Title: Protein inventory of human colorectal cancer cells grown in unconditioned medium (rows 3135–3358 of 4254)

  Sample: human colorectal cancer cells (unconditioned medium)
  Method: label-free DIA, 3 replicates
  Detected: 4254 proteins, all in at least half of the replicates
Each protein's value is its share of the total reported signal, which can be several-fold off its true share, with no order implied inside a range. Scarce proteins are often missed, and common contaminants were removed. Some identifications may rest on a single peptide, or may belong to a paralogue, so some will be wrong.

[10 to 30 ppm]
  AARS2 Alanine--tRNA ligase, mitochondrial [Q5JTZ9]
  AATF Protein AATF [Q9NY61]
  ACAP2 Arf-GAP with coiled-coil, ANK repeat and PH domain-containing protein 2 [Q15057]
  ACP2 Lysosomal acid phosphatase [P11117]
  AFDN Afadin, adherens junction formation factor [A8MQ02]
  AFG2B ATPase family gene 2 protein homolog B [Q9BVQ7]
  AGAP3 Arf-GAP with GTPase, ANK repeat and PH domain-containing protein 3 [Q96P47]
  AGPAT1 1-acyl-sn-glycerol-3-phosphate acyltransferase alpha [Q99943]
  ALDH6A1 Methylmalonate-semialdehyde/malonate-semialdehyde dehydrogenase [acylating], mitochondrial [Q02252]
  ANAPC7 Anaphase-promoting complex subunit 7 [Q9UJX3]
  ANKFY1 Rabankyrin-5 [Q9P2R3]
  APOBEC3C DNA dC->dU-editing enzyme APOBEC-3C [Q9NRW3]
  ARRB2 Beta-arrestin-2 [P32121]
  ASPSCR1 Tether containing UBX domain for GLUT4 [Q9BZE9]
  ATP13A1 Endoplasmic reticulum transmembrane helix translocase [Q9HD20]
  ATP2B4 Plasma membrane calcium-transporting ATPase 4 [P23634]
  ATP2C1 Calcium-transporting ATPase type 2C member 1 [P98194]
  ATRX Transcriptional regulator ATRX [P46100]
  B2R745 Proton-coupled zinc antiporter SLC30A9, mitochondrial
  B2RDT9 Zinc finger protein 830
  BAD Bcl2-associated agonist of cell death [Q92934]
  BAG5 BAG family molecular chaperone regulator 5 [Q9UL15]
  BLOC1S3 Biogenesis of lysosome-related organelles complex 1 subunit 3 [Q6QNY0]
  BRK1 Protein BRICK1 [Q8WUW1]
  C19orf25 UPF0449 protein C19orf25 [Q9UFG5]
  C9orf40 Uncharacterized protein C9orf40 [Q8IXQ3]
  CA13 Carbonic anhydrase 13 [Q8N1Q1]
  CARMIL1 F-actin-uncapping protein LRRC16A [Q5VZK9]
  CASP6 Caspase-6 [P55212]
  CASP7 Caspase-7 [P55210]
  CCDC117 Coiled-coil domain-containing protein 117 [Q8IWD4]
  CCZ1B/CCZ1 Vacuolar fusion protein CCZ1 homolog B [P86790]
  CD46 Membrane cofactor protein [P15529]
  CDK5RAP1 Mitochondrial tRNA methylthiotransferase CDK5RAP1 [Q96SZ6]
  CDK5RAP3 CDK5 regulatory subunit-associated protein 3 [Q96JB5]
  CEP131 Centrosomal protein of 131 kDa [Q9UPN4]
  CHP1 Calcineurin B homologous protein 1 [Q99653]
  CHURC1 Protein Churchill [Q8WUH1]
  CIAO2A Cytosolic iron-sulfur assembly component 2A [Q9H5X1]
  CIB1 Calcium and integrin-binding protein 1 [Q99828]
  CNOT11 CCR4-NOT transcription complex subunit 11 [Q9UKZ1]
  COG3 Conserved oligomeric Golgi complex subunit 3 [Q96JB2]
  COQ8A Atypical kinase COQ8A, mitochondrial [Q8NI60]
  CPS1 Carbamoyl-phosphate synthase [ammonia], mitochondrial [P31327]
  CRYZL1 Quinone oxidoreductase-like protein 1 [O95825]
  CTSC Dipeptidyl peptidase 1 [P53634]
  CTU1 Cytoplasmic tRNA 2-thiolation protein 1 [Q7Z7A3]
  CWC22 Pre-mRNA-splicing factor CWC22 homolog [Q9HCG8]
  CYP24A1 1,25-dihydroxyvitamin D(3) 24-hydroxylase, mitochondrial [Q07973]
  DARS2 Aspartate--tRNA ligase, mitochondrial [Q6PI48]
  DCP1A mRNA-decapping enzyme 1A [Q9NPI6]
  DHX37 Probable ATP-dependent RNA helicase DHX37 [Q8IY37]
  DIP2B Disco-interacting protein 2 homolog B [Q9P265]
  DKFZp781E0833 thioredoxin-disulfide reductase [Q6M1B7]
  DNAJC13 DnaJ homolog subfamily C member 13 [O75165]
  DNAJC17 DnaJ homolog subfamily C member 17 [Q9NVM6]
  DNAJC21 DnaJ homolog subfamily C member 21 [Q5F1R6]
  EDC3 Enhancer of mRNA-decapping protein 3 [Q96F86]
  EIF2B5 Translation initiation factor eIF2B subunit epsilon [Q13144]
  EMC1 ER membrane protein complex subunit 1 [Q8N766]
  EPN1 Epsin-1 [Q9Y6I3]
  EPS15 Epidermal growth factor receptor substrate 15 [P42566]
  ERCC6L DNA excision repair protein ERCC-6-like [Q2NKX8]
  ESF1 ESF1 homolog [Q9H501]
  FADS1 Acyl-CoA (8-3)-desaturase [O60427]
  FOCAD Focadhesin [Q5VW36]
  FOXC1 Forkhead box protein C1 [Q12948]
  FRG1 Protein FRG1 [Q14331]
  FUCA2 Plasma alpha-L-fucosidase [Q9BTY2]
  GAN Gigaxonin [Q9H2C0]
  GCAT 2-amino-3-ketobutyrate coenzyme A ligase, mitochondrial [O75600]
  GGA1 ADP-ribosylation factor-binding protein GGA1 [Q9UJY5]
  GLB1 Beta-galactosidase [P16278]
  GNG10/DNAJC25 Guanine nucleotide-binding protein G(I)/G(S)/G(O) subunit gamma-10 [P50151]
  GNL2 Nucleolar GTP-binding protein 2 [Q13823]
  GNPAT Dihydroxyacetone phosphate acyltransferase [O15228]
  GOLPH3L Golgi phosphoprotein 3-like [Q9H4A5]
  HABP4 Intracellular hyaluronan-binding protein 4 [Q5JVS0]
  HDHD2 Haloacid dehalogenase-like hydrolase domain-containing protein 2 [Q9H0R4]
  HEATR6 HEAT repeat-containing protein 6 [Q6AI08]
  HEBP2 Heme-binding protein 2 [Q9Y5Z4]
  HLTF Helicase-like transcription factor [Q14527]
  HOMER3 Homer protein homolog 3 [Q9NSC5]
  HSDL1 Inactive hydroxysteroid dehydrogenase-like protein 1 [Q3SXM5]
  INTS5 Integrator complex subunit 5 [Q6P9B9]
  INTS7 Integrator complex subunit 7 [Q9NVH2]
  ISOC2 Isochorismatase domain-containing protein 2 [Q96AB3]
  ITM2C Integral membrane protein 2C [Q9NQX7]
  JAGN1 Protein jagunal homolog 1 [Q8N5M9]
  KRTCAP2 Dolichyl-diphosphooligosaccharide--protein glycosyltransferase subunit KCP2 [Q8N6L1]
  LAMA5 Laminin subunit alpha-5 [O15230]
  LEMD3 Inner nuclear membrane protein Man1 [Q9Y2U8]
  LMF2 Lipase maturation factor 2 [Q9BU23]
  LRRFIP2 Leucine-rich repeat flightless-interacting protein 2 [Q9Y608]
  LSM14B Protein LSM14 homolog B [Q9BX40]
  LZTFL1 Leucine zipper transcription factor-like protein 1 [Q9NQ48]
  MAOA Amine oxidase [flavin-containing] A [P21397]
  MED15 Mediator of RNA polymerase II transcription subunit 15 [Q96RN5]
  METTL1 tRNA (guanine-N(7)-)-methyltransferase [Q9UBP6]
  MFN2 Mitofusin-2 [O95140]
  MGAT2 Alpha-1,6-mannosyl-glycoprotein 2-beta-N-acetylglucosaminyltransferase [Q10469]
  MIA3 Transport and Golgi organization protein 1 homolog [Q5JRA6]
  MICAL1 [F-actin]-monooxygenase MICAL1 [Q8TDZ2]
  MIS12 Protein MIS12 homolog [Q9H081]
  MOCS3 Adenylyltransferase and sulfurtransferase MOCS3 [O95396]
  MON2 Protein MON2 homolog [Q7Z3U7]
  MPHOSPH10 U3 small nucleolar ribonucleoprotein protein MPP10 [O00566]
  MPP7 MAGUK p55 subfamily member 7 [Q5T2T1]
  MRM1 rRNA methyltransferase 1, mitochondrial [Q6IN84]
  MRPL41 Large ribosomal subunit protein mL41 [Q8IXM3]
  MRPL48 Large ribosomal subunit protein mL48 [Q96GC5]
  MTERF3 Transcription termination factor 3, mitochondrial [Q96E29]
  MTX2 Metaxin-2 [O75431]
  MTX3 Metaxin-3 [Q5HYI7]
  MZT1 Mitotic-spindle organizing protein 1 [Q08AG7]
  NAA20 N-alpha-acetyltransferase 20 [P61599]
  NARS2 Asparaginyl-tRNA synthetase [Q96I59]
  NCBP3 Nuclear cap-binding protein subunit 3 [Q53F19]
  NCOA5 Nuclear receptor coactivator 5 [Q9HCD5]
  NDUFAF3 NADH dehydrogenase [ubiquinone] 1 alpha subcomplex assembly factor 3 [Q9BU61]
  NECAP2 Adaptin ear-binding coat-associated protein 2 [Q9NVZ3]
  NFAT5 Nuclear factor of activated T-cells 5 [O94916]
  NFATC2IP NFATC2-interacting protein [Q8NCF5]
  NFS1 Cysteine desulfurase [Q9Y697]
  NMNAT1 Nicotinamide/nicotinic acid mononucleotide adenylyltransferase 1 [Q9HAN9]
  NOC4L Nucleolar complex protein 4 homolog [Q9BVI4]
  NQO2 Ribosyldihydronicotinamide dehydrogenase [quinone] [P16083]
  NRDC Nardilysin [O43847]
  NUP88 Nuclear pore complex protein Nup88 [Q99567]
  OSBPL9 Oxysterol-binding protein-related protein 9 [Q96SU4]
  PACS1 Phosphofurin acidic cluster sorting protein 1 [Q6VY07]
  PAK4 Serine/threonine-protein kinase PAK 4 [O96013]
  PALS2 Protein PALS2 [Q9NZW5]
  PANK4 4'-phosphopantetheine phosphatase [Q9NVE7]
  PCYOX1L Prenylcysteine oxidase 1-like [Q8NBM8]
  PHKB Phosphorylase b kinase regulatory subunit beta [Q93100]
  PIGT GPI-anchor transamidase component PIGT [Q969N2]
  PIK3C2A Phosphatidylinositol 4-phosphate 3-kinase C2 domain-containing subunit alpha [O00443]
  PIK3C3 Phosphatidylinositol 3-kinase catalytic subunit type 3 [Q8NEB9]
  PLCD1 1-phosphatidylinositol 4,5-bisphosphate phosphodiesterase delta-1 [P51178]
  PNKP Bifunctional polynucleotide phosphatase/kinase [Q96T60]
  POP4 Ribonuclease P protein subunit p29 [O95707]
  POU2F1 POU domain, class 2, transcription factor 1 [P14859]
  PRCC Proline-rich protein PRCC [Q92733]
  PRIM2 DNA primase large subunit [P49643]
  PRORP Mitochondrial ribonuclease P catalytic subunit [O15091]
  PRPF38B Pre-mRNA-splicing factor 38B [Q5VTL8]
  PSME3IP1 PSME3-interacting protein [Q9GZU8]
  PTER N-acetyltaurine hydrolase [Q96BW5]
  PTGR1 Prostaglandin reductase 1 [Q14914]
  PUM1 Pumilio homolog 1 [Q14671]
  PURB Transcriptional regulator protein Pur-beta [Q96QR8]
  Q59ET9 Mevalonate kinase
  Q8N7L7 HEAT repeat-containing protein 1
  Q96TA9 SWI related protein
  QSOX2 Sulfhydryl oxidase 2 [Q6ZRP7]
  RAB2B Ras-related protein Rab-2B [Q8WUD1]
  RABAC1 Prenylated Rab acceptor protein 1 [Q9UI14]
  RABL3 Rab-like protein 3 [Q5HYI8]
  RACGAP1 Rac GTPase-activating protein 1 [Q9H0H5]
  RBBP6 E3 ubiquitin-protein ligase RBBP6 [Q7Z6E9]
  RBBP9 Serine hydrolase RBBP9 [O75884]
  RHOT1 Mitochondrial Rho GTPase 1 [Q8IXI2]
  RPE Ribulose-phosphate 3-epimerase [Q96AT9]
  RPP14 Ribonuclease P protein subunit p14 [O95059]
  RPRD2 Regulation of nuclear pre-mRNA domain-containing protein 2 [Q5VT52]
  SCAF4 SR-related and CTD-associated factor 4 [O95104]
  SCLY Selenocysteine lyase [Q96I15]
  SCRN2 Secernin-2 [Q96FV2]
  SDC1 Syndecan-1 [P18827]
  SEPTIN3 Neuronal-specific septin-3 [Q9UH03]
  SFT2D2 Vesicle transport protein SFT2B [O95562]
  SLC25A10 Mitochondrial dicarboxylate carrier [Q9UBX3]
  SLC27A4 Long-chain fatty acid transport protein 4 [Q6P1M0]
  SLK STE20-like serine/threonine-protein kinase [Q9H2G2]
  SMAD3 Mothers against decapentaplegic homolog 3 [P84022]
  SMARCAD1 SWI/SNF-related matrix-associated actin-dependent regulator of chromatin subfamily A containing DEAD/H box 1 [Q9H4L7]
  SNIP1 Smad nuclear-interacting protein 1 [Q8TAD8]
  STK10 Serine/threonine-protein kinase 10 [O94804]
  STXBP3 Syntaxin-binding protein 3 [O00186]
  SYAP1 Synapse-associated protein 1 [Q96A49]
  TACC3 Transforming acidic coiled-coil-containing protein 3 [Q9Y6A5]
  TAOK2 Serine/threonine-protein kinase TAO2 [Q9UL54]
  TBC1D9B TBC1 domain family member 9B [Q66K14]
  TBK1 Serine/threonine-protein kinase TBK1 [Q9UHD2]
  TCF3 Transcription factor 3 [K7EJN4]
  TEX264 Testis-expressed protein 264 [Q9Y6I9]
  TGOLN2 Trans-Golgi network integral membrane protein 2 [O43493]
  TIMM8B Mitochondrial import inner membrane translocase subunit Tim8 B [Q9Y5J9]
  TLE3 Transducin-like enhancer protein 3 [Q04726]
  TMEM41B Transmembrane protein 41B [Q5BJD5]
  TP53RK EKC/KEOPS complex subunit TP53RK [Q96S44]
  TPMT Thiopurine S-methyltransferase [P51580]
  TRIP6 Thyroid receptor-interacting protein 6 [Q15654]
  TRNT1 CCA tRNA nucleotidyltransferase 1, mitochondrial [Q96Q11]
  TTC19 Tetratricopeptide repeat protein 19, mitochondrial [Q6DKK2]
  TXLNA Alpha-taxilin [P40222]
  TXLNG Gamma-taxilin [Q9NUQ3]
  TXNDC9 Thioredoxin domain-containing protein 9 [O14530]
  UBE4A Ubiquitin conjugation factor E4 A [Q14139]
  UBL7 Ubiquitin-like protein 7 [Q96S82]
  VANGL1 Vang-like protein 1 [Q8TAA9]
  VAV2 Guanine nucleotide exchange factor VAV2 [P52735]
  VPS13C Intermembrane lipid transfer protein VPS13C [Q709C8]
  VPS25 Vacuolar protein-sorting-associated protein 25 [Q9BRG1]
  VPS35L VPS35 endosomal protein-sorting factor-like [H3BTI5]
  VPS36 Vacuolar protein-sorting-associated protein 36 [Q86VN1]
  WDFY1 WD repeat and FYVE domain-containing protein 1 [Q8IWB7]
  WDR26 WD repeat-containing protein 26 [A0A499FIZ0]
  WDR4 tRNA (guanine-N(7)-)-methyltransferase non-catalytic subunit WDR4 [P57081]
  WDR6 tRNA (34-2'-O)-methyltransferase regulator WDR6 [Q9NNW5]
  WDR82 WD repeat-containing protein 82 [Q6UXN9]
  WIPI1 WD repeat domain phosphoinositide-interacting protein 1 [Q5MNZ9]
  WNK1 Serine/threonine-protein kinase WNK1 [Q9H4A3]
  XPOT Exportin-T [O43592]
  YIPF3 Protein YIPF3 [Q9GZM5]
  YIPF4 Protein YIPF4 [Q9BSR8]
  YIPF6 Protein YIPF6 [Q96EC8]
  ZCCHC8 Zinc finger CCHC domain-containing protein 8 [Q6NZY4]
  ZNF787 Zinc finger protein 787 [Q6DD87]
  ZW10 Centromere/kinetochore protein zw10 homolog [O43264]

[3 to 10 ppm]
  ECSIT Evolutionarily conserved signaling intermediate in Toll pathway, mitochondrial [Q9BQ95]
  GTF3C1 General transcription factor 3C polypeptide 1 [Q12789]
  POLD3 DNA polymerase delta subunit 3 [Q15054]